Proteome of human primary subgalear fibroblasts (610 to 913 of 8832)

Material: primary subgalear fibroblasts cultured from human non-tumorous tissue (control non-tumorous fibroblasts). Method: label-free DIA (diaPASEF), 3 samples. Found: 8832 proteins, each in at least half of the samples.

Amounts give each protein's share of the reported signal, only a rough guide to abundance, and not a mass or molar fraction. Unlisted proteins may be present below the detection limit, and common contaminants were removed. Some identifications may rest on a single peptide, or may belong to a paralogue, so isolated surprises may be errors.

rank,symbol,accession,name,amount (%)
610,ERLIN2,O94905,Erlin-2,0.036
611,TSPO,P30536,Translocator protein,0.036
612,NKTR,P30414,NK-tumor recognition protein,0.036
613,ERH,P84090,Enhancer of rudimentary homolog,0.036
614,NACA,E9PAV3,"Nascent polypeptide-associated complex subunit alpha, muscle-specific form",0.036
615,FARSA,Q9Y285,Phenylalanine--tRNA ligase alpha subunit,0.036
616,IFITM3,Q01628,Interferon-induced transmembrane protein 3,0.036
617,H1-10,Q92522,Histone H1.10,0.036
618,LRRC47,Q8N1G4,Leucine-rich repeat-containing protein 47,0.036
619,QARS1,P47897,Glutamine--tRNA ligase,0.036
620,BST1,Q10588,ADP-ribosyl cyclase/cyclic ADP-ribose hydrolase 2,0.036
621,FKBP1A,P62942,Peptidyl-prolyl cis-trans isomerase FKBP1A,0.036
622,DYNLRB1,Q9NP97,Dynein light chain roadblock-type 1,0.036
623,HP1BP3,Q5SSJ5,Heterochromatin protein 1-binding protein 3,0.035
624,DDT,P30046,D-dopachrome decarboxylase,0.035
625,UQCRC2,P22695,"Cytochrome b-c1 complex subunit 2, mitochondrial",0.035
626,RUVBL1,Q9Y265,RuvB-like 1,0.035
627,PPA1,Q15181,Inorganic pyrophosphatase,0.035
628,COPG1,Q9Y678,Coatomer subunit gamma-1,0.035
629,SLC25A1,P53007,"Tricarboxylate transport protein, mitochondrial",0.035
630,CAPZA2,P47755,F-actin-capping protein subunit alpha-2,0.035
631,LARS1,Q9P2J5,"Leucine--tRNA ligase, cytoplasmic",0.035
632,PSMB1,P20618,Proteasome subunit beta type-1,0.035
633,PUF60,Q9UHX1,Poly(U)-binding-splicing factor PUF60,0.035
634,PPIAL4C/PPIAL4G,A0A0B4J2A2,Peptidyl-prolyl cis-trans isomerase A-like 4C,0.035
635,SRSF1,Q07955,Serine/arginine-rich splicing factor 1,0.034
636,SRM,P19623,Spermidine synthase,0.034
637,STT3A,P46977,Dolichyl-diphosphooligosaccharide--protein glycosyltransferase subunit STT3A,0.034
638,VPS35,Q96QK1,Vacuolar protein sorting-associated protein 35,0.034
639,HDLBP,Q00341,Vigilin,0.034
640,SNRPE,P62304,Small nuclear ribonucleoprotein E,0.034
641,ARPC5,O15511,Actin-related protein 2/3 complex subunit 5,0.034
642,GOT2,P00505,"Aspartate aminotransferase, mitochondrial",0.034
643,FKBP2,P26885,Peptidyl-prolyl cis-trans isomerase FKBP2,0.034
644,EEF1B2,P24534,Elongation factor 1-beta,0.034
645,CARS1,P49589,"Cysteine--tRNA ligase, cytoplasmic",0.034
646,ACAA2,P42765,"3-ketoacyl-CoA thiolase, mitochondrial",0.034
647,TGFBI,Q15582,Transforming growth factor-beta-induced protein ig-h3,0.034
648,PSMC5,P62195,26S proteasome regulatory subunit 8,0.034
649,DDAH1,O94760,"N(G),N(G)-dimethylarginine dimethylaminohydrolase 1",0.034
650,NSDHL,Q15738,"Sterol-4-alpha-carboxylate 3-dehydrogenase, decarboxylating",0.034
651,GNB1,P62873,Guanine nucleotide-binding protein G(I)/G(S)/G(T) subunit beta-1,0.034
652,EIF2S3,P41091,Eukaryotic translation initiation factor 2 subunit 3,0.034
653,PPP1R7,Q15435,Protein phosphatase 1 regulatory subunit 7,0.034
654,ACAT2,Q9BWD1,"Acetyl-CoA acetyltransferase, cytosolic",0.034
655,C1QBP,Q07021,"Complement component 1 Q subcomponent-binding protein, mitochondrial",0.033
656,NAP1L4,Q99733,Nucleosome assembly protein 1-like 4,0.033
657,AP1B1,Q10567,AP-1 complex subunit beta-1,0.033
658,MOGS,Q13724,Mannosyl-oligosaccharide glucosidase,0.033
659,CFL2,Q9Y281,Cofilin-2,0.033
660,HMGB1,P09429,High mobility group protein B1,0.033
661,TMX3,Q96JJ7,Protein disulfide-isomerase TMX3,0.033
662,SYPL1,Q16563,Synaptophysin-like protein 1,0.033
663,RO60,P10155,RNA-binding protein RO60,0.033
664,ATP5F1C,P36542,"ATP synthase F(1) complex subunit gamma, mitochondrial",0.033
665,MGLL,Q99685,Monoglyceride lipase,0.033
666,CPNE1,Q99829,Copine-1,0.033
667,PDLIM7,Q9NR12,PDZ and LIM domain protein 7,0.033
668,RPL36,Q9Y3U8,Large ribosomal subunit protein eL36,0.033
669,HNRNPR,O43390,Heterogeneous nuclear ribonucleoprotein R,0.033
670,SFPQ,P23246,"Splicing factor, proline- and glutamine-rich",0.033
671,HNRNPH2,P55795,Heterogeneous nuclear ribonucleoprotein H2,0.032
672,HNRNPL,P14866,Heterogeneous nuclear ribonucleoprotein L,0.032
673,APEH,P13798,Acylamino-acid-releasing enzyme,0.032
674,EEA1,Q15075,Early endosome antigen 1,0.032
675,DBI,P07108,Acyl-CoA-binding protein,0.032
676,PSMA7,O14818,Proteasome subunit alpha type-7,0.032
677,NNT,Q13423,"NAD(P) transhydrogenase, mitochondrial",0.032
678,EPHX1,P07099,Epoxide hydrolase 1,0.032
679,NSF,P46459,Vesicle-fusing ATPase,0.032
680,HNRNPF,P52597,Heterogeneous nuclear ribonucleoprotein F,0.032
681,PSMB4,P28070,Proteasome subunit beta type-4,0.032
682,U2AF1,Q01081,Splicing factor U2AF 35 kDa subunit,0.032
683,ACSL3,O95573,Fatty acid CoA ligase Acsl3,0.032
684,PDHB,P11177,"Pyruvate dehydrogenase E1 component subunit beta, mitochondrial",0.032
685,CNN2,Q99439,Calponin-2,0.032
686,LAMTOR3,Q9UHA4,Ragulator complex protein LAMTOR3,0.032
687,COPB2,P35606,Coatomer subunit beta',0.032
688,WASF1,Q92558,Actin-binding protein WASF1,0.032
689,EIF1B,O60739,Eukaryotic translation initiation factor 1b,0.032
690,PSMD1,Q99460,26S proteasome non-ATPase regulatory subunit 1,0.031
691,COL1A1,P02452,Collagen alpha-1(I) chain,0.031
692,PGM1,P36871,Phosphoglucomutase-1,0.031
693,BANF1,O75531,Barrier-to-autointegration factor,0.031
694,DDX1,Q92499,ATP-dependent RNA helicase DDX1,0.031
695,INA,Q16352,Alpha-internexin,0.031
696,RRAS,P10301,Ras-related protein R-Ras,0.031
697,TCIRG1,Q13488,V-type proton ATPase 116 kDa subunit a 3,0.031
698,BCAP31,P51572,B-cell receptor-associated protein 31,0.031
699,TARS1,P26639,"Threonine--tRNA ligase 1, cytoplasmic",0.031
700,HNRNPDL,O14979,Heterogeneous nuclear ribonucleoprotein D-like,0.031
701,HSPA13,P48723,Heat shock 70 kDa protein 13,0.031
702,HNRNPUL2,Q1KMD3,Heterogeneous nuclear ribonucleoprotein U-like protein 2,0.031
703,XPNPEP1,Q9NQW7,Xaa-Pro aminopeptidase 1,0.031
704,PLBD2,Q8NHP8,Putative phospholipase B-like 2,0.031
705,ATP5PD,O75947,"ATP synthase peripheral stalk subunit d, mitochondrial",0.031
706,MTHFD1,P11586,"C-1-tetrahydrofolate synthase, cytoplasmic",0.031
707,EIF5,P55010,Eukaryotic translation initiation factor 5,0.031
708,DAD1,P61803,Dolichyl-diphosphooligosaccharide--protein glycosyltransferase subunit DAD1,0.031
709,CD276,Q5ZPR3,CD276 antigen,0.031
710,HACD3,Q9P035,Very-long-chain (3R)-3-hydroxyacyl-CoA dehydratase 3,0.031
711,FBN1,P35555,Fibrillin-1,0.031
712,ETF1,P62495,Eukaryotic peptide chain release factor subunit 1,0.031
713,PFN2,P35080,Profilin-2,0.031
714,ATP6V1C1,P21283,V-type proton ATPase subunit C 1,0.031
715,PSMC1,P62191,26S proteasome regulatory subunit 4,0.031
716,TWF1,Q12792,Twinfilin-1,0.031
717,NAMPT,P43490,Nicotinamide phosphoribosyltransferase,0.03
718,LAMTOR2,Q9Y2Q5,Ragulator complex protein LAMTOR2,0.03
719,NUCB2,P80303,Nucleobindin-2,0.03
720,ACOT7,O00154,Cytosolic acyl coenzyme A thioester hydrolase,0.03
721,RPL37A,P61513,Large ribosomal subunit protein eL43,0.03
722,PSMF1,Q92530,Proteasome inhibitor PI31 subunit,0.03
723,NIBAN1,Q9BZQ8,Protein Niban 1,0.03
724,CNP,P09543,"2',3'-cyclic-nucleotide 3'-phosphodiesterase",0.03
725,CRYZ,Q08257,Quinone oxidoreductase,0.03
726,NMT1,P30419,Glycylpeptide N-tetradecanoyltransferase 1,0.03
727,PPP2CA,P67775,Serine/threonine-protein phosphatase 2A catalytic subunit alpha isoform,0.03
728,PDHA1,P08559,"Pyruvate dehydrogenase E1 component subunit alpha, somatic form, mitochondrial",0.03
729,NCEH1,Q6PIU2,Neutral cholesterol ester hydrolase 1,0.03
730,NDUFS3,O75489,"NADH dehydrogenase [ubiquinone] iron-sulfur protein 3, mitochondrial",0.03
731,ESYT2,A0FGR8,Extended synaptotagmin-2,0.03
732,PFKP,Q01813,"ATP-dependent 6-phosphofructokinase, platelet type",0.03
733,RAB1A,P62820,Ras-related protein Rab-1A,0.03
734,RPS27L,Q71UM5,Ribosomal protein eS27-like,0.03
735,IPO7,O95373,Importin-7,0.03
736,RAB32,Q13637,Ras-related protein Rab-32,0.03
737,UBE2V1,Q13404,Ubiquitin-conjugating enzyme E2 variant 1,0.03
738,EIF3B,P55884,Eukaryotic translation initiation factor 3 subunit B,0.03
739,GNPDA1,P46926,Glucosamine-6-phosphate deaminase 1,0.029
740,SSR4,P51571,Translocon-associated protein subunit delta,0.029
741,SNX1,Q13596,Sorting nexin-1,0.029
742,GDI1,P31150,Rab GDP dissociation inhibitor alpha,0.029
743,PTTG1IP,P53801,Pituitary tumor-transforming gene 1 protein-interacting protein,0.029
744,LRPPRC,P42704,"Leucine-rich PPR motif-containing protein, mitochondrial",0.029
745,VPS26A,O75436,Vacuolar protein sorting-associated protein 26A,0.029
746,TRIM25,Q14258,E3 ubiquitin/ISG15 ligase TRIM25,0.029
747,AKR7A2,O43488,Aflatoxin B1 aldehyde reductase member 2,0.029
748,PSMD12,O00232,26S proteasome non-ATPase regulatory subunit 12,0.029
749,SFXN1,Q9H9B4,Sideroflexin-1,0.029
750,EIF2S1,P05198,Eukaryotic translation initiation factor 2 subunit 1,0.029
751,COPS3,Q9UNS2,COP9 signalosome complex subunit 3,0.029
752,SNX6,Q9UNH7,Sorting nexin-6,0.029
753,ERLIN1,O75477,Erlin-1,0.029
754,NONO,Q15233,Non-POU domain-containing octamer-binding protein,0.029
755,TRIM28,Q13263,Transcription intermediary factor 1-beta,0.029
756,RPL15,P61313,Large ribosomal subunit protein eL15,0.029
757,NRP1,O14786,Neuropilin-1,0.029
758,BCL2L13,Q9BXK5,Bcl-2-like protein 13,0.029
759,SET,Q01105,Protein SET,0.029
760,TMOD3,Q9NYL9,Tropomodulin-3,0.029
761,LIMA1,Q9UHB6,LIM domain and actin-binding protein 1,0.029
762,GPX8,Q8TED1,Probable glutathione peroxidase 8,0.028
763,TUBB8,Q3ZCM7,Tubulin beta-8 chain,0.028
764,AP3D1,O14617,AP-3 complex subunit delta-1,0.028
765,PSMD3,O43242,26S proteasome non-ATPase regulatory subunit 3,0.028
766,DCTN1,Q14203,Dynactin subunit 1,0.028
767,MAPK3,P27361,Mitogen-activated protein kinase 3,0.028
768,DPYSL3,Q14195,Dihydropyrimidinase-related protein 3,0.028
769,THAP5,Q7Z6K1,THAP domain-containing protein 5,0.028
770,PFDN5,Q99471,Prefoldin subunit 5,0.028
771,LAMC1,P11047,Laminin subunit gamma-1,0.028
772,USO1,O60763,General vesicular transport factor p115,0.028
773,PALM,O75781,Paralemmin-1,0.028
774,NDFIP1,Q9BT67,NEDD4 family-interacting protein 1,0.028
775,OSTC,Q9NRP0,Oligosaccharyltransferase complex subunit OSTC,0.028
776,CPNE8,Q86YQ8,Copine-8,0.028
777,SPAG9,O60271,C-Jun-amino-terminal kinase-interacting protein 4,0.028
778,NDRG1,Q92597,Protein NDRG1,0.028
779,SERBP1,Q8NC51,SERPINE1 mRNA-binding protein 1,0.028
780,ACO2,Q99798,"Aconitate hydratase, mitochondrial",0.028
781,NANS,Q9NR45,N-acetylneuraminate-9-phosphate synthase,0.028
782,ITM2B,Q9Y287,Integral membrane protein 2B,0.028
783,RAB14,P61106,Ras-related protein Rab-14,0.028
784,GRHPR,Q9UBQ7,Glyoxylate reductase/hydroxypyruvate reductase,0.028
785,NDUFV2,P19404,"NADH dehydrogenase [ubiquinone] flavoprotein 2, mitochondrial",0.028
786,WASHC4,Q2M389,WASH complex subunit 4,0.028
787,COLGALT1,Q8NBJ5,Procollagen galactosyltransferase 1,0.028
788,DBNL,Q9UJU6,Drebrin-like protein,0.028
789,FAM114A1,Q8IWE2,Protein NOXP20,0.028
790,EIF6,P56537,Eukaryotic translation initiation factor 6,0.028
791,GNS,P15586,N-acetylglucosamine-6-sulfatase,0.028
792,SDHB,P21912,"Succinate dehydrogenase [ubiquinone] iron-sulfur subunit, mitochondrial",0.028
793,PFKL,P17858,"ATP-dependent 6-phosphofructokinase, liver type",0.027
794,DDX3X,O00571,ATP-dependent RNA helicase DDX3X,0.027
795,SRSF3,P84103,Serine/arginine-rich splicing factor 3,0.027
796,EPB41L2,O43491,Band 4.1-like protein 2,0.027
797,GSDME,O60443,Gasdermin-E,0.027
798,P3H1,Q32P28,Prolyl 3-hydroxylase 1,0.027
799,ERGIC1,Q969X5,Endoplasmic reticulum-Golgi intermediate compartment protein 1,0.027
800,SFXN3,Q9BWM7,Sideroflexin-3,0.027
801,FAP,Q12884,Prolyl endopeptidase FAP,0.027
802,TPT1,P13693,Translationally-controlled tumor protein,0.027
803,PCMT1,P22061,Protein-L-isoaspartate(D-aspartate) O-methyltransferase,0.027
804,RNPEP,Q9H4A4,Aminopeptidase B,0.027
805,NDUFS1,P28331,"NADH-ubiquinone oxidoreductase 75 kDa subunit, mitochondrial",0.027
806,KANK2,Q63ZY3,KN motif and ankyrin repeat domain-containing protein 2,0.027
807,PRMT1,Q99873,Protein arginine N-methyltransferase 1,0.027
808,RPL38,P63173,Large ribosomal subunit protein eL38,0.027
809,DAB2,P98082,Disabled homolog 2,0.027
810,OAT,P04181,"Ornithine aminotransferase, mitochondrial",0.027
811,FDPS,P14324,Farnesyl pyrophosphate synthase,0.027
812,TIMP3,P35625,Metalloproteinase inhibitor 3,0.027
813,PGM3,O95394,Phosphoacetylglucosamine mutase,0.027
814,ELN,P15502,Elastin,0.027
815,SLC25A24,Q6NUK1,Mitochondrial adenyl nucleotide antiporter SLC25A24,0.027
816,ARL8B,Q9NVJ2,ADP-ribosylation factor-like protein 8B,0.027
817,GLOD4,Q9HC38,Glyoxalase domain-containing protein 4,0.027
818,PMM2,O15305,Phosphomannomutase 2,0.027
819,MAPRE1,Q15691,Microtubule-associated protein RP/EB family member 1,0.027
820,SPCS2,Q15005,Signal peptidase complex subunit 2,0.027
821,MFGE8,Q08431,Lactadherin,0.027
822,CSRP1,P21291,Cysteine and glycine-rich protein 1,0.027
823,ACSL1,P33121,Long-chain-fatty-acid--CoA ligase 1,0.027
824,LONP1,P36776,"Lon protease homolog, mitochondrial",0.027
825,RPL19,P84098,Large ribosomal subunit protein eL19,0.027
826,UBQLN1,Q9UMX0,Ubiquilin-1,0.027
827,LACTB2,Q53H82,Endoribonuclease LACTB2,0.027
828,CPOX,P36551,"Oxygen-dependent coproporphyrinogen-III oxidase, mitochondrial",0.027
829,UBE2K,P61086,Ubiquitin-conjugating enzyme E2 K,0.027
830,RAB6A,P20340,Ras-related protein Rab-6A,0.027
831,NUCB1,Q02818,Nucleobindin-1,0.027
832,OXCT1,P55809,"Succinyl-CoA:3-ketoacid coenzyme A transferase 1, mitochondrial",0.026
833,CD151,P48509,CD151 antigen,0.026
834,UGGT1,Q9NYU2,UDP-glucose:glycoprotein glucosyltransferase 1,0.026
835,RPS15A,P62244,Small ribosomal subunit protein uS8,0.026
836,KTN1,Q86UP2,Kinectin,0.026
837,COX5B,P10606,"Cytochrome c oxidase subunit 5B, mitochondrial",0.026
838,DECR1,Q16698,"2,4-dienoyl-CoA reductase [(3E)-enoyl-CoA-producing], mitochondrial",0.026
839,PSMB3,P49720,Proteasome subunit beta type-3,0.026
840,SLC38A2,Q96QD8,Sodium-coupled neutral amino acid symporter 2,0.026
841,HIBADH,P31937,"3-hydroxyisobutyrate dehydrogenase, mitochondrial",0.026
842,CHMP4B,Q9H444,Charged multivesicular body protein 4b,0.026
843,H2AC21,Q8IUE6,Histone H2A type 2-B,0.026
844,NDUFA9,Q16795,"NADH dehydrogenase [ubiquinone] 1 alpha subcomplex subunit 9, mitochondrial",0.026
845,MTCH2,Q9Y6C9,Mitochondrial carrier homolog 2,0.026
846,AKR1C2,P52895,Aldo-keto reductase family 1 member C2,0.026
847,DNM1L,O00429,Dynamin-1-like protein,0.026
848,PPP1R14B,Q96C90,Protein phosphatase 1 regulatory subunit 14B,0.026
849,CSE1L,P55060,Exportin-2,0.026
850,AP2M1,Q96CW1,AP-2 complex subunit mu,0.026
851,LTA4H,P09960,Leukotriene A-4 hydrolase,0.026
852,TUBB4A,P04350,Tubulin beta-4A chain,0.026
853,SEC31A,O94979,Protein transport protein Sec31A,0.026
854,PLCD1,P51178,"1-phosphatidylinositol 4,5-bisphosphate phosphodiesterase delta-1",0.026
855,HMGN1,P05114,Non-histone chromosomal protein HMG-14,0.026
856,GSTM2,P28161,Glutathione S-transferase Mu 2,0.026
857,DHX15,O43143,ATP-dependent RNA helicase DHX15,0.026
858,TNPO1,Q92973,Transportin-1,0.026
859,PICALM,Q13492,Phosphatidylinositol-binding clathrin assembly protein,0.026
860,TXNRD3,Q86VQ6,Thioredoxin reductase 3,0.026
861,LMAN1,P49257,Protein ERGIC-53,0.026
862,UQCRFS1,P47985,"Cytochrome b-c1 complex subunit Rieske, mitochondrial",0.026
863,IARS2,Q9NSE4,"Isoleucine--tRNA ligase, mitochondrial",0.026
864,TNKS1BP1,Q9C0C2,182 kDa tankyrase-1-binding protein,0.026
865,HNRNPH3,P31942,Heterogeneous nuclear ribonucleoprotein H3,0.025
866,PRKDC,P78527,DNA-dependent protein kinase catalytic subunit,0.025
867,HNRNPA3,P51991,Heterogeneous nuclear ribonucleoprotein A3,0.025
868,KIF5B,P33176,Kinesin-1 heavy chain,0.025
869,GAA,P10253,Lysosomal alpha-glucosidase,0.025
870,IGFBP5,P24593,Insulin-like growth factor-binding protein 5,0.025
871,SNX18,Q96RF0,Sorting nexin-18,0.025
872,TEP1,Q99973,Telomerase protein component 1,0.025
873,ATP5ME,P56385,"ATP synthase F(0) complex subunit e, mitochondrial",0.025
874,CTNNA2,P26232,Catenin alpha-2,0.025
875,RTCB,Q9Y3I0,RNA-splicing ligase RtcB homolog,0.025
876,HEXB,P07686,Beta-hexosaminidase subunit beta,0.025
877,RTRAF,Q9Y224,"RNA transcription, translation and transport factor protein",0.025
878,FIS1,Q9Y3D6,Mitochondrial fission 1 protein,0.025
879,SHMT2,P34897,"Serine hydroxymethyltransferase, mitochondrial",0.025
880,TIAL1,Q01085,Nucleolysin TIAR,0.025
881,ANP32B,Q92688,Acidic leucine-rich nuclear phosphoprotein 32 family member B,0.025
882,ALDH1L2,Q3SY69,Mitochondrial 10-formyltetrahydrofolate dehydrogenase,0.025
883,HDGF,P51858,Hepatoma-derived growth factor,0.025
884,DCLK1,O15075,Serine/threonine-protein kinase DCLK1,0.025
885,REEP5,Q00765,Receptor expression-enhancing protein 5,0.025
886,CLTA,P09496,Clathrin light chain A,0.025
887,ATP6V1G2,O95670,V-type proton ATPase subunit G 2,0.025
888,SCFD1,Q8WVM8,Sec1 family domain-containing protein 1,0.025
889,ATP5PB,P24539,"ATP synthase peripheral stalk subunit b, mitochondrial",0.025
890,CD109,Q6YHK3,CD109 antigen,0.025
891,NUTF2,P61970,Nuclear transport factor 2,0.025
892,PTGES3,Q15185,Prostaglandin E synthase 3,0.025
893,NUDC,Q9Y266,Nuclear migration protein nudC,0.025
894,PSMD6,Q15008,26S proteasome non-ATPase regulatory subunit 6,0.025
895,TMED9,Q9BVK6,Transmembrane emp24 domain-containing protein 9,0.025
896,RPL36A,P83881,Large ribosomal subunit protein eL42,0.025
897,PRMT5,O14744,Protein arginine N-methyltransferase 5,0.025
898,WASHC5,Q12768,WASH complex subunit 5,0.025
899,CDC37,Q16543,Hsp90 co-chaperone Cdc37,0.025
900,PSMB5,P28074,Proteasome subunit beta type-5,0.025
901,ALDH18A1,P54886,Delta-1-pyrroline-5-carboxylate synthase,0.024
902,AKR7L,Q8NHP1,Aflatoxin B1 aldehyde reductase member 4,0.024
903,GSTM1,P09488,Glutathione S-transferase Mu 1,0.024
904,INF2,Q27J81,Inverted formin-2,0.024
905,GABARAPL2,P60520,Gamma-aminobutyric acid receptor-associated protein-like 2,0.024
906,ILF2,Q12905,Interleukin enhancer-binding factor 2,0.024
907,COX4I1,P13073,"Cytochrome c oxidase subunit 4 isoform 1, mitochondrial",0.024
908,FHL2,Q14192,Four and a half LIM domains protein 2,0.024
909,TAF15,Q92804,TATA-binding protein-associated factor 2N,0.024
910,STX7,O15400,Syntaxin-7,0.024
911,DHRS7,Q9Y394,Dehydrogenase/reductase SDR family member 7,0.024
912,GLS,O94925,"Glutaminase kidney isoform, mitochondrial",0.024
913,NCKAP1,Q9Y2A7,Nck-associated protein 1,0.024